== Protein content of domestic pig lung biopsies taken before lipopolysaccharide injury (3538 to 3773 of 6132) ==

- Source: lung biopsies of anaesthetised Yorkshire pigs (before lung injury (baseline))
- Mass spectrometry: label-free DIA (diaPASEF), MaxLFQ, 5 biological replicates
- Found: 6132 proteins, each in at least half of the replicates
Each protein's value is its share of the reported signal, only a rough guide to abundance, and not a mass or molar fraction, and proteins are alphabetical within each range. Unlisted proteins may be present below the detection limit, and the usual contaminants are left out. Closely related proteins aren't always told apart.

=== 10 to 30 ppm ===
gene	protein
AAAS	Aladin WD repeat nucleoporin
ABCB10	ATP binding cassette subfamily B member 10
ABCC4	Cystic fibrosis transmembrane conductance regulator
ACAD10	Acyl-CoA dehydrogenase family member 10
ACAD11	Acyl-CoA dehydrogenase family member 11
ADA2	Adenosine deaminase 2
ADO	2-aminoethanethiol (Cysteamine) dioxygenase
AHCTF1	AT-hook containing transcription factor 1
AK4	Adenylate kinase 4, mitochondrial
AKAP13	A-kinase anchor protein 13
ALG5	dolichyl-phosphate beta-glucosyltransferase
APOOL	MICOS complex subunit
ARAP3	Arf-GAP with Rho-GAP domain, ANK repeat and PH domain-containing protein 3
ARFGAP1	ADP ribosylation factor GTPase activating protein 1
ARFGAP2	ADP ribosylation factor GTPase activating protein 2
ARHGAP27	Rho GTPase activating protein 27
ARL15	ADP ribosylation factor like GTPase 15
ARMC1	Armadillo repeat-containing protein 1
ASPSCR1	ASPSCR1 tether for SLC2A4, UBX domain containing
ASS1	Argininosuccinate synthase
ATXN2L	Ataxin 2 like
BAG5	BAG cochaperone 5
BICD2	BICD cargo adaptor 2
BRD4	Bromodomain containing 4
BRIX1	Ribosome biogenesis protein BRX1 homolog
BZW2	eIF5-mimic protein 1
C14H1orf198	Chromosome 14 C1orf198 homolog
CALCOCO2	Calcium binding and coiled-coil domain 2
CALHM2	Calcium homeostasis modulator family member 2
CC2D1A	Coiled-coil and C2 domain-containing protein 1A
CCNY	Cyclin Y
CD2	T-cell surface antigen CD2
CD3E	T-cell surface glycoprotein CD3 epsilon chain
CDC42BPA	non-specific serine/threonine protein kinase
CDK2	Cyclin dependent kinase 2
CDK5	Cell division protein kinase 5
CDK9	Cyclin-dependent kinase 9
CDKN2AIP	CDKN2A interacting protein
CEP170	Centrosomal protein 170
CERT1	Ceramide transfer protein
CGGBP1	CGG triplet repeat-binding protein 1
CGNL1	Cingulin like 1
COL5A2	Collagen alpha-2(V) chain
COMMD3	COMM domain-containing protein 3
COMMD5	COMM domain-containing protein 5
CPQ	Carboxypeptidase Q
CPSF4	Cleavage and polyadenylation specificity factor subunit 4
CRYBG3	Crystallin beta-gamma domain containing 3
CSNK1D	Casein kinase 1 delta
CSTF1	Cleavage stimulation factor 50 kDa subunit
CTR9	CTR9 homolog, Paf1/RNA polymerase II complex component
CUL4A	Cullin-4A
DDX41	RNA helicase
DENND2B	DENN domain containing 2B
DGKA	Diacylglycerol kinase alpha
DHX36	RNA helicase
DIPK2A	Divergent protein kinase domain 2A
DMAP1	DNA methyltransferase 1-associated protein 1
DMTN	Dematin actin binding protein
DNAJC5	DnaJ homolog subfamily C member 5
DNASE1L1	Deoxyribonuclease-1-like 1
DNTTIP1	Deoxynucleotidyltransferase terminal-interacting protein 1
DOCK10	Dedicator of cytokinesis 10
DSC2	Desmocollin 2
EIF4B	Eukaryotic translation initiation factor 4B
EPS8	Epidermal growth factor receptor pathway substrate 8
EXOC5	Exocyst complex component 5
EXOG	Exo/endonuclease G
EXOSC3	Ribosomal RNA-processing protein 40
FAM111B	FAM111 trypsin like peptidase B
FBXL20	F-box and leucine rich repeat protein 20
FEN1	Flap endonuclease 1
FHIP2A	FHF complex subunit HOOK interacting protein 2A
FMNL3	Formin like 3
FMR1	Fragile X mental retardation protein 1
FYCO1	FYVE and coiled-coil domain autophagy adaptor 1
FZD1	Frizzled class receptor 1
G6PC3	Glucose-6-phosphatase
GIMAP7	AIG1-type G domain-containing protein
GLRX5	Glutaredoxin 5
GLTP	Glycolipid transfer protein
GRK6	G protein-coupled receptor kinase
GRPEL1	GrpE protein homolog
GSTM3	Glutathione S-transferase
GTF3C1	General transcription factor 3C polypeptide 1 isoform 1
GTF3C3	General transcription factor 3C polypeptide 3 isoform 1
HSPA14	Heat shock 70 kDa protein 14
HSPA4L	Heat shock protein family A (Hsp70) member 4 like
HTATIP2	Protein HTATIP2
IFIH1	RNA helicase
IKBKB	IkappaB kinase
INTS11	Integrator complex subunit 11
IRF9	Interferon regulatory factor 9
ITGA7	Integrin subunit alpha 7
ITPR3	Inositol 1,4,5-trisphosphate receptor
JPH2	Junctophilin-2
KAT8	Histone acetyltransferase
KDSR	3-dehydrosphinganine reductase
KIF1C	Kinesin family member 1C
LACTB	Lactamase beta
LOC100127131	Tubulin alpha chain
LOC100157391	Mitochondrial import inner membrane translocase subunit TIM23
LOC100517145	Complement C3
LOC100519177	AIG1-type G domain-containing protein
LOC100523668	GB1/RHD3-type G domain-containing protein
LPGAT1	Lysophosphatidylglycerol acyltransferase 1
LSM1	U6 snRNA-associated Sm-like protein LSm1
LVRN	Aminopeptidase
MAPRE3	Microtubule-associated protein RP/EB family member 3
MCM6	DNA replication licensing factor MCM6
MCMBP	Mini-chromosome maintenance complex-binding protein
MFN2	Mitofusin 2
MGAT2	Alpha-1,6-mannosyl-glycoprotein 2-beta-N-acetylglucosaminyltransferase
MGP	Matrix Gla protein
MICU2	Calcium uptake protein 2, mitochondrial
MMAB	Metabolism of cobalamin associated B
MRPS2	28S ribosomal protein S2, mitochondrial
MRPS26	28S ribosomal protein S26, mitochondrial
MSI2	Musashi RNA binding protein 2
MT-ND5	NADH-ubiquinone oxidoreductase chain 5
MTA1	Metastasis associated 1
MTFR1L	Mitochondrial fission regulator
MTURN	Maturin
MYO9B	Myosin IXB
NADSYN1	Glutamine-dependent NAD(+) synthetase
NBAS	NBAS subunit of NRZ tethering complex
NEDD4L	HECT-type E3 ubiquitin transferase
NFIA	Nuclear factor 1
NGLY1	Peptide-N(4)-(N-acetyl-beta-glucosaminyl)asparagine amidase
NPM3	Nucleophosmin/nucleoplasmin 3
NR2F2	COUP transcription factor 2 isoform a
NRDC	Nardilysin convertase
NTN4	Netrin 4
NUP188	Nucleoporin 188
NUP214	Nuclear pore complex protein Nup214 isoform 2
NUP37	Nucleoporin 37
NUP58	Nucleoporin 58
PACS2	Phosphofurin acidic cluster sorting protein 2
PAXBP1	PAX3 and PAX7 binding protein 1
PFKFB2	6-phosphofructo-2-kinase/fructose-2,6-biphosphatase 2
PGAP1	GPI inositol-deacylase
PGM2L1	Phosphoglucomutase 2 like 1
PHF2	PHD finger protein 2
PI16	Peptidase inhibitor 16
PID1	Phosphotyrosine interaction domain containing 1
PIK3CB	phosphatidylinositol-4,5-bisphosphate 3-kinase
PIK3R4	non-specific serine/threonine protein kinase
PIN4	Peptidyl-prolyl cis-trans isomerase
POGZ	Pogo transposable element derived with ZNF domain
POLR2I	DNA-directed RNA polymerase II subunit RPB9
PPIL4	Peptidyl-prolyl cis-trans isomerase
PPP1R12B	Protein phosphatase 1 regulatory subunit
PPP1R12C	Protein phosphatase 1 regulatory subunit
PPP2R5C	Protein phosphatase 2 regulatory subunit B'gamma
PPWD1	Peptidylprolyl isomerase domain and WD repeat-containing 1
PRKAB1	Protein kinase AMP-activated non-catalytic subunit beta 1
PRRC2A	Proline rich coiled-coil 2A
PRSS8	Serine protease 8
PSEN1	Presenilin
PSMG1	Proteasome assembly chaperone 1
PTI	BPTI/Kunitz inhibitor domain-containing protein
PTPRE	Receptor-type tyrosine-protein phosphatase epsilon
PTPRJ	protein-tyrosine-phosphatase
PUM2	Pumilio RNA binding family member 2
PYROXD2	Pyridine nucleotide-disulphide oxidoreductase domain 2
RABEP2	Rabaptin, RAB GTPase binding effector protein 2
RABGGTA	Geranylgeranyl transferase type-2 subunit alpha
RARRES2	Retinoic acid receptor responder protein 2
RASA3	RAS p21 protein activator 3
RASSF8	Ras association domain family member 8
RBM10	RNA binding motif protein 10
RBM22	Pre-mRNA-splicing factor RBM22
RBM47	RNA-binding protein 47
RIC8A	Synembryn
RMC1	Regulator of MON1-CCZ1
RPS6KA5	non-specific serine/threonine protein kinase
RRAS2	Ras-related protein R-Ras2
S100A13	Protein S100-A13
SAT2	Thialysine N-epsilon-acetyltransferase
SCFD2	Sec1 family domain containing 2
SCYL1	SCY1 like pseudokinase 1
SEL1L	SEL1L adaptor subunit of ERAD E3 ubiquitin ligase
SELENOF	Selenoprotein F
SERPINB5	Serpin B5
SH3D19	SH3 domain containing 19
SIRT5	NAD-dependent protein deacylase sirtuin-5, mitochondrial
SKAP2	Src kinase associated phosphoprotein 2
SLCO2A1	Solute carrier organic anion transporter family member
SMAD4	Mothers against decapentaplegic homolog 4
SMUG1	Single-strand-selective monofunctional uracil-DNA glycosylase 1
SNAP29	Synaptosome associated protein 29
SNW1	SNW domain-containing protein 1
SON	SON DNA and RNA binding protein
SP110	SP110 nuclear body protein
SPAG7	Sperm associated antigen 7
SPN	Sialophorin
SPTLC2	Serine palmitoyltransferase long chain base subunit 2
SQLE	Squalene monooxygenase
SRSF5	Serine and arginine rich splicing factor 5
SSU72	RNA polymerase II subunit A C-terminal domain phosphatase SSU72
STARD13	StAR related lipid transfer domain containing 13
STK38L	Serine/threonine kinase 38 like
SUOX	sulfite oxidase
SUPV3L1	ATP-dependent RNA helicase SUPV3L1, mitochondrial
SYNE3	Spectrin repeat containing nuclear envelope family member 3
TAPT1	Transmembrane anterior posterior transformation 1
TBC1D23	TBC1 domain family member 23
TBL1X	LisH domain-containing protein
TEK	receptor protein-tyrosine kinase
TEX10	Testis-expressed protein 10
TGFB1	Transforming growth factor beta-1 proprotein
TIMM50	Mitochondrial import inner membrane translocase subunit TIM50
TM9SF1	Transmembrane 9 superfamily member
TMEM70	Transmembrane protein 70
TMEM87A	Transmembrane protein 87A
TNFAIP8	TNF alpha induced protein 8
TOR4A	Torsin family 4 member A
TSNAX	Translin associated factor X
UACA	Uveal autoantigen with coiled-coil domains and ankyrin repeats
UCHL5	Ubiquitin carboxyl-terminal hydrolase isozyme L5
UNC119B	Unc-119 lipid binding chaperone B
URI1	URI1 prefoldin like chaperone
VAC14	Protein VAC14 homolog
VCPIP1	ubiquitinyl hydrolase 1
VIPAS39	Spermatogenesis-defective protein 39 homolog
VPS28	Vacuolar protein sorting-associated protein 28 homolog
VWA1	von Willebrand factor A domain containing 1
WBP11	WW domain-binding protein 11
WDR11	WD repeat domain 11
WDR18	WD repeat-containing protein 18
XAB2	XPA binding protein 2
XIAP	X-linked inhibitor of apoptosis
YTHDC1	YTH domain-containing family protein
ZBTB20	Zinc finger and BTB domain-containing protein 20
ZC3HC1	Zinc finger C3HC-type containing 1
ZFYVE16	Zinc finger FYVE domain-containing protein 16